Sulfur acclimation protein 3___(1 of 1) PTHR24343//PTHR24343:SF207 - SERINE/THREONINE KINASE // SERINE/THREONINE-PROTEIN KINASE SRK2C (SAC3), Chlamydomonas reinhardtii [Cre12.g499500.t1.1]

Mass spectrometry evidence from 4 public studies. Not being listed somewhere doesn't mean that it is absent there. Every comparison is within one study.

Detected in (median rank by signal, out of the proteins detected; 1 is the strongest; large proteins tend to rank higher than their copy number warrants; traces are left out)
cultured cells; rank 1500 of 3300 (4 studies, 1300 to 1700)

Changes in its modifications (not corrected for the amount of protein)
S173 phosphorylation (Cre12.g499500.t1.1): Chlamydomonas reinhardtii cells grown photoautotrophically in TP medium (strains CC-124, CC-125 and CC-4375 IFT46::YFP); high light for 24 h vs normal light: 2-fold higher (n=12)
S177 phosphorylation (Cre12.g499500.t1.1): Chlamydomonas reinhardtii cells grown photoautotrophically in TP medium (strains CC-124, CC-125 and CC-4375 IFT46::YFP); high light for 24 h vs normal light: 2.1-fold higher (n=12)